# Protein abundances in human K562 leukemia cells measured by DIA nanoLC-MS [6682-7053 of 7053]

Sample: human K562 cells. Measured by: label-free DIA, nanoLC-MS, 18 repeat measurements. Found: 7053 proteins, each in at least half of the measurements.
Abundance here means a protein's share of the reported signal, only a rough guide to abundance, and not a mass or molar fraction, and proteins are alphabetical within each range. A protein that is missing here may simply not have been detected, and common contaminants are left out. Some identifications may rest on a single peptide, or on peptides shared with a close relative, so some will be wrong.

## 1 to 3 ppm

| symbol | description |
| --- | --- |
| ACAP3 | Arf-GAP with coiled-coil, ANK repeat and PH domain-containing protein 3 |
| ACOX3 | Peroxisomal acyl-coenzyme A oxidase 3 |
| ACYP2 | Acylphosphatase-2 |
| ADA | Adenosine deaminase |
| ADAM9 | Disintegrin and metalloproteinase domain-containing protein 9 |
| ADCY3 | Adenylate cyclase type 3 |
| ADIPOR1 | Adiponectin receptor protein 1 |
| AHI1 | Jouberin |
| AKIRIN1 | Akirin-1 |
| ANKRD26 | Ankyrin repeat domain-containing protein 26 |
| ANKS3 | Ankyrin repeat and SAM domain-containing protein 3 |
| AP3M2 | AP-3 complex subunit mu-2 |
| AP5S1 | AP-5 complex subunit sigma-1 |
| APOBEC3F | DNA dC->dU-editing enzyme APOBEC-3F |
| ARHGEF10 | Rho guanine nucleotide exchange factor 10 |
| ARSB | Arylsulfatase B |
| ASNSD1 | Asparagine synthetase domain-containing protein 1 |
| ASTE1 | Single-strand DNA endonuclease ASTE1 |
| ATF6 | Cyclic AMP-dependent transcription factor ATF-6 alpha |
| AVEN | Cell death regulator Aven |
| BCAS1 | Breast carcinoma-amplified sequence 1 |
| BHLHE40 | Class E basic helix-loop-helix protein 40 |
| BICD1 | Protein bicaudal D homolog 1 |
| BICRAL | BRD4-interacting chromatin-remodeling complex-associated protein-like |
| BMAL2 | Basic helix-loop-helix ARNT-like protein 2 |
| BRCA2 | Breast cancer type 2 susceptibility protein |
| C18orf21 | UPF0711 protein C18orf21 |
| C8orf76 | Uncharacterized protein C8orf76 |
| C8orf82 | UPF0598 protein C8orf82 |
| CA13 | Carbonic anhydrase 13 |
| CAB39L | Calcium-binding protein 39-like |
| CAMLG | Guided entry of tail-anchored proteins factor CAMLG |
| CAPN8 | Calpain-8 |
| CARD11 | Caspase recruitment domain-containing protein 11 |
| CARD8 | Caspase recruitment domain-containing protein 8 |
| CCDC126 | Coiled-coil domain-containing protein 126 |
| CCDC18 | Coiled-coil domain-containing protein 18 |
| CCDC28A | Coiled-coil domain-containing protein 28A |
| CCNF | Cyclin-F |
| CD99L2 | CD99 antigen-like protein 2 |
| CDCP1 | CUB domain-containing protein 1 |
| CDKN1C | Cyclin-dependent kinase inhibitor 1C |
| CFAP410 | Cilia- and flagella-associated protein 410 |
| CHCHD6 | MICOS complex subunit MIC25 |
| CHST2 | Carbohydrate sulfotransferase 2 |
| CISD3 | CDGSH iron-sulfur domain-containing protein 3, mitochondrial |
| CITED2 | Cbp/p300-interacting transactivator 2 |
| CLASRP | CLK4-associating serine/arginine rich protein |
| CLK4 | Dual specificity protein kinase CLK4 |
| CLN3 | Battenin |
| CLN6 | Ceroid-lipofuscinosis neuronal protein 6 |
| CNPY4 | Protein canopy homolog 4 |
| COL6A3 | Collagen alpha-3(VI) chain |
| COMP | Cartilage oligomeric matrix protein |
| CPEB1 | Cytoplasmic polyadenylation element-binding protein 1 |
| CPNE7 | Copine-7 |
| CPNE8 | Copine-8 |
| CRBN | Protein cereblon |
| CREB3L2 | Cyclic AMP-responsive element-binding protein 3-like protein 2 |
| CROT | Peroxisomal carnitine O-octanoyltransferase |
| CTCFL | Transcriptional repressor CTCFL |
| CYP20A1 | Cytochrome P450 20A1 |
| DCAF17 | DDB1- and CUL4-associated factor 17 |
| DCP1B | mRNA-decapping enzyme 1B |
| DGCR6L | Protein DGCR6L |
| DHRS4 | Dehydrogenase/reductase SDR family member 4 |
| DHTKD1 | 2-oxoadipate dehydrogenase complex component E1 |
| DLG5 | Disks large homolog 5 |
| DLX5/DLX2 | Homeobox protein DLX-5 |
| DOCK6 | Dedicator of cytokinesis protein 6 |
| DOK2 | Docking protein 2 |
| DSC2 | Desmocollin-2 |
| ENOX2 | Ecto-NOX disulfide-thiol exchanger 2 |
| EPS8L2 | Epidermal growth factor receptor kinase substrate 8-like protein 2 |
| ERO1B | ERO1-like protein beta |
| ETS2 | Protein C-ets-2 |
| EXPH5 | Exophilin-5 |
| F10 | Coagulation factor X |
| FAM107B | Protein FAM107B |
| FAM111A | Serine protease FAM111A |
| FAM114A1 | Protein NOXP20 |
| FAM117B | Protein FAM117B |
| FAM200C | Protein FAM200C |
| FAM83G | Protein FAM83G |
| FAM98C | Protein FAM98C |
| FARP2 | FERM, ARHGEF and pleckstrin domain-containing protein 2 |
| FBXO28 | F-box only protein 28 |
| FBXO44 | F-box only protein 44 |
| FCHSD2 | F-BAR and double SH3 domains protein 2 |
| FHIP2B | FHF complex subunit HOOK-interacting protein 2B |
| FIG4 | Polyphosphoinositide phosphatase |
| FUNDC1 | FUN14 domain-containing protein 1 |
| FZR1 | Fizzy-related protein homolog |
| G6PC3 | Glucose-6-phosphatase 3 |
| GAL | Galanin peptides |
| GEMIN7 | Gem-associated protein 7 |
| GGACT | Gamma-glutamylaminecyclotransferase |
| GMCL1 | Germ cell-less protein-like 1 |
| GPATCH3 | G patch domain-containing protein 3 |
| GPR108 | Protein GPR108 |
| GSTT1 | Glutathione S-transferase theta-1 |
| GTF2A2 | Transcription initiation factor IIA subunit 2 |
| HACE1 | E3 ubiquitin-protein ligase HACE1 |
| HCFC2 | Host cell factor 2 |
| HDAC5 | Histone deacetylase 5 |
| HERPUD2 | Homocysteine-responsive endoplasmic reticulum-resident ubiquitin-like domain member 2 protein |
| HMGXB3 | HMG domain-containing protein 3 |
| HMX3 | Homeobox protein HMX3 |
| HPS4 | BLOC-3 complex member HPS4 |
| HSF2 | Heat shock factor protein 2 |
| HSPA1L | Heat shock 70 kDa protein 1-like |
| IFT46 | Intraflagellar transport protein 46 homolog |
| IFT81 | Intraflagellar transport protein 81 homolog |
| IRF2 | Interferon regulatory factor 2 |
| ITGB1BP1 | Integrin beta-1-binding protein 1 |
| ITGB3BP | Centromere protein R |
| ITM2B | Integral membrane protein 2B |
| ITPR1 | Inositol 1,4,5-trisphosphate-gated calcium channel ITPR1 |
| ITSN1 | Intersectin-1 |
| JAK2 | Tyrosine-protein kinase JAK2 |
| JARID2 | Protein Jumonji |
| JUN | Transcription factor Jun |
| KCNN4 | Intermediate conductance calcium-activated potassium channel protein 4 |
| KIAA0586 | Protein TALPID3 |
| KIAA1586 | E3 SUMO-protein ligase KIAA1586 |
| KIF3B | Kinesin-like protein KIF3B |
| KIZ | Centrosomal protein kizuna |
| KLHL15 | Kelch-like protein 15 |
| KLHL21 | Kelch-like protein 21 |
| KRBA1 | Protein KRBA1 |
| LEPROT | Leptin receptor gene-related protein |
| LIMK1 | LIM domain kinase 1 |
| LRRCC1 | Leucine-rich repeat and coiled-coil domain-containing protein 1 |
| MACIR | Macrophage immunometabolism regulator |
| MAGEA12 | Melanoma-associated antigen 12 |
| MAGED1 | Melanoma-associated antigen D1 |
| MAML2 | Mastermind-like protein 2 |
| MAP4K3 | Mitogen-activated protein kinase kinase kinase kinase 3 |
| MAP4K5 | Mitogen-activated protein kinase kinase kinase kinase 5 |
| MARCHF6 | E3 ubiquitin-protein ligase MARCHF6 |
| MAST3 | Microtubule-associated serine/threonine-protein kinase 3 |
| MCM8 | DNA helicase MCM8 |
| MCM9 | DNA helicase MCM9 |
| MEF2A | Myocyte-specific enhancer factor 2A |
| MEIOB | Meiosis-specific with OB domain-containing protein |
| METAP1D | Methionine aminopeptidase 1D, mitochondrial |
| MFHAS1 | Malignant fibrous histiocytoma-amplified sequence 1 |
| MICB | MHC class I polypeptide-related sequence B |
| MINDY4 | Probable ubiquitin carboxyl-terminal hydrolase MINDY-4 |
| MLKL | Mixed lineage kinase domain-like protein |
| MTRFR | Mitochondrial translation release factor in rescue |
| MYEF2 | Myelin expression factor 2 |
| MYLK3 | Myosin light chain kinase 3 |
| NEK4 | Serine/threonine-protein kinase Nek4 |
| NFIL3 | Nuclear factor interleukin-3-regulated protein |
| NFKBIL1 | NF-kappa-B inhibitor-like protein 1 |
| NHLRC3 | NHL repeat-containing protein 3 |
| NKIRAS1 | NF-kappa-B inhibitor-interacting Ras-like protein 1 |
| NOL3 | Nucleolar protein 3 |
| NR2C1 | Nuclear receptor subfamily 2 group C member 1 |
| NRBP2 | Nuclear receptor-binding protein 2 |
| NRIP1 | Nuclear receptor-interacting protein 1 |
| NTAQ1 | Protein N-terminal glutamine amidohydrolase |
| ODC1 | Ornithine decarboxylase |
| PACC1 | Proton-activated chloride channel |
| PCGF5 | Polycomb group RING finger protein 5 |
| PGGHG | Protein-glucosylgalactosylhydroxylysine glucosidase |
| PGM2L1 | Glucose 1,6-bisphosphate synthase |
| PHACTR2 | Phosphatase and actin regulator 2 |
| PHETA1 | Sesquipedalian-1 |
| PHF12 | PHD finger protein 12 |
| PHLDB3 | Pleckstrin homology-like domain family B member 3 |
| PHLPP1 | PH domain leucine-rich repeat-containing protein phosphatase 1 |
| PIP5K1C | Phosphatidylinositol 4-phosphate 5-kinase type-1 gamma |
| PLD6 | Mitochondrial cardiolipin hydrolase |
| PNPLA6 | Patatin-like phospholipase domain-containing protein 6 |
| PNPLA8 | Calcium-independent phospholipase A2-gamma |
| PPARGC1B | Peroxisome proliferator-activated receptor gamma coactivator 1-beta |
| PRADC1 | Protease-associated domain-containing protein 1 |
| PRIMPOL | DNA-directed primase/polymerase protein |
| PRKACB | cAMP-dependent protein kinase catalytic subunit beta |
| PSMB9 | Proteasome subunit beta type-9 |
| PTEN | Phosphatidylinositol 3,4,5-trisphosphate 3-phosphatase and dual-specificity protein phosphatase PTEN |
| PTP4A3 | Protein tyrosine phosphatase type IVA 3 |
| PTPN6 | Tyrosine-protein phosphatase non-receptor type 6 |
| PTPRS | Receptor-type tyrosine-protein phosphatase S |
| PTS | 6-pyruvoyl tetrahydrobiopterin synthase |
| PXMP2 | Peroxisomal membrane protein 2 |
| R3HDM2 | R3H domain-containing protein 2 |
| RAB27B | Ras-related protein Rab-27B |
| RABL2A/RABL2B | Rab-like protein 2A |
| RAD51B | DNA repair protein RAD51 homolog 2 |
| RBM20 | RNA-binding protein 20 |
| RELN | Reelin |
| RESF1 | Retroelement silencing factor 1 |
| RFFL | E3 ubiquitin-protein ligase rififylin |
| RFLNB | Refilin-B |
| RFX7 | DNA-binding protein RFX7 |
| RFXANK | DNA-binding protein RFXANK |
| RFXAP | Regulatory factor X-associated protein |
| RGL2 | Ral guanine nucleotide dissociation stimulator-like 2 |
| RNF10 | E3 ubiquitin-protein ligase RNF10 |
| RNF141 | RING finger protein 141 |
| RNF216 | E3 ubiquitin-protein ligase RNF216 |
| RUFY2 | RUN and FYVE domain-containing protein 2 |
| RUSF1 | RUS family member 1 |
| SAC3D1 | SAC3 domain-containing protein 1 |
| SAV1 | Protein salvador homolog 1 |
| SDHAF1 | Succinate dehydrogenase assembly factor 1, mitochondrial |
| SEC14L1 | SEC14-like protein 1 |
| SELENOW | Selenoprotein W |
| SFMBT2 | Scm-like with four MBT domains protein 2 |
| SGSM3 | Small G protein signaling modulator 3 |
| SIVA1 | Apoptosis regulatory protein Siva |
| SLC12A6 | Solute carrier family 12 member 6 |
| SLC22A5 | Organic cation/carnitine transporter 2 |
| SLC25A14 | Brain mitochondrial carrier protein 1 |
| SLC33A1 | Acetyl-coenzyme A transporter 1 |
| SLC35C2 | Solute carrier family 35 member C2 |
| SLC37A3 | Sugar phosphate exchanger 3 |
| SLC4A7 | Sodium bicarbonate cotransporter 3 |
| SLC6A8 | Sodium- and chloride-dependent creatine transporter 1 |
| SLCO4A1 | Solute carrier organic anion transporter family member 4A1 |
| SNRNP25 | U11/U12 small nuclear ribonucleoprotein 25 kDa protein |
| SOX6 | Transcription factor SOX-6 |
| SP140L | Nuclear body protein SP140-like protein |
| SPA17 | Sperm surface protein Sp17 |
| SPIN2A/SPIN2B | Spindlin-2A |
| SRC | Proto-oncogene tyrosine-protein kinase Src |
| SSH2 | Protein phosphatase Slingshot homolog 2 |
| SSX3 | Protein SSX3 |
| ST6GAL1 | Beta-galactoside alpha-2,6-sialyltransferase 1 |
| STAC3 | SH3 and cysteine-rich domain-containing protein 3 |
| STARD8 | StAR-related lipid transfer protein 8 |
| STK10 | Serine/threonine-protein kinase 10 |
| STK35 | Serine/threonine-protein kinase 35 |
| STK40 | Serine/threonine-protein kinase 40 |
| SUV39H2 | Histone-lysine N-methyltransferase SUV39H2 |
| SWI5 | DNA repair protein SWI5 homolog |
| TAF1A | TATA box-binding protein-associated factor RNA polymerase I subunit A |
| TAF4B | Transcription initiation factor TFIID subunit 4B |
| TAPT1 | Transmembrane anterior posterior transformation protein 1 homolog |
| TBC1D20 | TBC1 domain family member 20 |
| TBC1D25 | TBC1 domain family member 25 |
| TBC1D31 | TBC1 domain family member 31 |
| TBCK | TBC domain-containing protein kinase-like protein |
| TCF4 | Transcription factor 4 |
| TEDC2 | Tubulin epsilon and delta complex protein 2 |
| TET2 | Methylcytosine dioxygenase TET2 |
| TFDP3 | Transcription factor Dp family member 3 |
| THAP4 | Peroxynitrite isomerase THAP4 |
| THUMPD2 | U6 snRNA (guanine-N(2))-methyltransferase THUMPD2 |
| TK2 | Thymidine kinase 2, mitochondrial |
| TMC6 | Transmembrane channel-like protein 6 |
| TMCO6 | Transmembrane and coiled-coil domain-containing protein 6 |
| TMEM175 | Endosomal/lysosomal proton channel TMEM175 |
| TMEM183A | Transmembrane protein 183A |
| TNK1 | Non-receptor tyrosine-protein kinase TNK1 |
| TOM1L2 | TOM1-like protein 2 |
| TOPORS | E3 ubiquitin-protein ligase Topors |
| TPCN1 | Two pore channel protein 1 |
| TPK1 | Thiamine pyrophosphokinase 1 |
| TRAF3 | TNF receptor-associated factor 3 |
| TRAIP | E3 ubiquitin-protein ligase TRAIP |
| TRAM1 | Translocating chain-associated membrane protein 1 |
| TRAPPC14 | Trafficking protein particle complex subunit 14 |
| TRIM39 | E3 ubiquitin-protein ligase TRIM39 |
| TRIOBP | TRIO and F-actin-binding protein |
| TSC1 | Hamartin |
| TSPAN31 | Tetraspanin-31 |
| TTC12 | Tetratricopeptide repeat protein 12 |
| TTC3 | E3 ubiquitin-protein ligase TTC3 |
| TTC32 | Tetratricopeptide repeat protein 32 |
| TTC7A | Tetratricopeptide repeat protein 7A |
| TUBA3C/TUBA3D/TUBA3E/… | Tubulin alpha-3C chain |
| TUSC2 | Tumor suppressor candidate 2 |
| TYW1 | S-adenosyl-L-methionine-dependent tRNA 4-demethylwyosine synthase TYW1 |
| TYW5 | tRNA wybutosine-synthesizing protein 5 |
| UBALD2 | UBA-like domain-containing protein 2 |
| UBE3B | Ubiquitin-protein ligase E3B |
| UNC13B | Protein unc-13 homolog B |
| UTRN | Utrophin |
| VEZF1 | Vascular endothelial zinc finger 1 |
| VIL1 | Villin-1 |
| VWA5A | von Willebrand factor A domain-containing protein 5A |
| WHR1 | Winged helix repair factor 1 |
| WIPF3 | WAS/WASL-interacting protein family member 3 |
| XPA | DNA repair protein complementing XP-A cells |
| YBEY | Endoribonuclease YbeY |
| ZBTB14 | Zinc finger and BTB domain-containing protein 14 |
| ZBTB48 | Zinc finger and BTB domain-containing protein 48 |
| ZBTB5 | Zinc finger and BTB domain-containing protein 5 |
| ZC3H3 | Zinc finger CCCH domain-containing protein 3 |
| ZFYVE26 | Zinc finger FYVE domain-containing protein 26 |
| ZFYVE9 | Zinc finger FYVE domain-containing protein 9 |
| ZHX3 | Zinc fingers and homeoboxes protein 3 |
| ZKSCAN4 | Zinc finger protein with KRAB and SCAN domains 4 |
| ZMYM5 | Zinc finger MYM-type protein 5 |
| ZNF273 | Zinc finger protein 273 |
| ZNF324 | Zinc finger protein 324A |
| ZNF460 | Zinc finger protein 460 |
| ZNF461 | Zinc finger protein 461 |
| ZNF580 | Zinc finger protein 580 |
| ZNF594 | Zinc finger protein 594 |
| ZNF618 | Zinc finger protein 618 |
| ZNF646 | Zinc finger protein 646 |
| ZNF813 | Zinc finger protein 813 |
| ZSCAN29 | Zinc finger and SCAN domain-containing protein 29 |
| ZUP1 | Zinc finger-containing ubiquitin peptidase 1 |

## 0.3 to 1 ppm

| symbol | description |
| --- | --- |
| ADAM15 | Disintegrin and metalloproteinase domain-containing protein 15 |
| ADCY7 | Adenylate cyclase type 7 |
| ADSS1 | Adenylosuccinate synthetase isozyme 1 |
| ALG9 | Alpha-1,2-mannosyltransferase ALG9 |
| ATAT1 | Alpha-tubulin N-acetyltransferase 1 |
| AUNIP | Aurora kinase A- and ninein-interacting protein |
| BIN3 | Bridging integrator 3 |
| BORA | Protein aurora borealis |
| C3orf86 | Uncharacterized protein C3orf86 |
| CAMSAP2 | Calmodulin-regulated spectrin-associated protein 2 |
| CCDC186 | Coiled-coil domain-containing protein 186 |
| CCM2 | Cerebral cavernous malformations 2 protein |
| CDS2 | Phosphatidate cytidylyltransferase 2 |
| CFLAR | CASP8 and FADD-like apoptosis regulator |
| CHRAC1 | Chromatin accessibility complex protein 1 |
| CLCN2 | Chloride channel protein 2 |
| CLCN6 | H(+)/Cl(-) exchange transporter 6 |
| CLEC3B | Tetranectin |
| DCLRE1A | DNA cross-link repair 1A protein |
| DDR1 | Epithelial discoidin domain-containing receptor 1 |
| DDX53 | Probable ATP-dependent RNA helicase DDX53 |
| E2F8 | Transcription factor E2F8 |
| EXOC6B | Exocyst complex component 6B |
| GPX1 | Glutathione peroxidase 1 |
| HARBI1 | Putative nuclease HARBI1 |
| HERPUD1 | Homocysteine-responsive endoplasmic reticulum-resident ubiquitin-like domain member 1 protein |
| ICAM4 | Intercellular adhesion molecule 4 |
| IMPACT | Protein IMPACT |
| KIF21B | Kinesin-like protein KIF21B |
| NCOA2 | Nuclear receptor coactivator 2 |
| NEMP1 | Nuclear envelope integral membrane protein 1 |
| OTX1 | Homeobox protein OTX1 |
| PPP1R15B | Protein phosphatase 1 regulatory subunit 15B |
| RC3H2 | Roquin-2 |
| RMDN2 | Regulator of microtubule dynamics protein 2 |
| RMND5B | E3 ubiquitin-protein transferase RMND5B |
| RTEL1 | Regulator of telomere elongation helicase 1 |
| S100A1 | Protein S100-A1 |
| SCAP | Sterol regulatory element-binding protein cleavage-activating protein |
| SH2B3 | SH2B adapter protein 3 |
| SLC22A4 | Solute carrier family 22 member 4 |
| SLC25A36 | Solute carrier family 25 member 36 |
| SLC2A13 | Proton myo-inositol cotransporter |
| SLC35F6 | Solute carrier family 35 member F6 |
| SP110 | Sp110 nuclear body protein |
| SPATC1L | Speriolin-like protein |
| SYVN1 | E3 ubiquitin-protein ligase synoviolin |
| TBX1 | T-box transcription factor TBX1 |
| TINF2 | TERF1-interacting nuclear factor 2 |
| TNIP2 | TNFAIP3-interacting protein 2 |
| ULK1 | Serine/threonine-protein kinase ULK1 |
| WHAMM | WASP homolog-associated protein with actin, membranes and microtubules |
| ZBED4 | Zinc finger BED domain-containing protein 4 |
| ZEB1 | Zinc finger E-box-binding homeobox 1 |
| ZFYVE27 | Protrudin |
| ZNF276 | Zinc finger protein 276 |
| ZNF518A | Zinc finger protein 518A |
| ZNF551 | Zinc finger protein 551 |
| ZNF587 | Zinc finger protein 587 |
| ZNF845 | Zinc finger protein 845 |

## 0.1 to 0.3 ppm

| gene | protein |
| --- | --- |
| HELZ2 | 3'-5' exoribonuclease HELZ2 |
| KDM6B | Lysine-specific demethylase 6B |
| RPS10P5 | Putative ribosomal protein eS10-like |